# Histone H2B (H2BC5) in Bos taurus [Q2KII5]

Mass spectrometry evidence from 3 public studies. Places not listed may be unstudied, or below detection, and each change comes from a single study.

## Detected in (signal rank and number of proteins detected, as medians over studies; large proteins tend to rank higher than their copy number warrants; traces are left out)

rumen epithelium [no. 240 of 3000 (1 study)]
4-6 cell embryo [no. 330 of 1600 (1 study)]
kidney [no. 940 of 5200 (1 study)]
blastocyst [no. 1300 of 2000 (1 study)]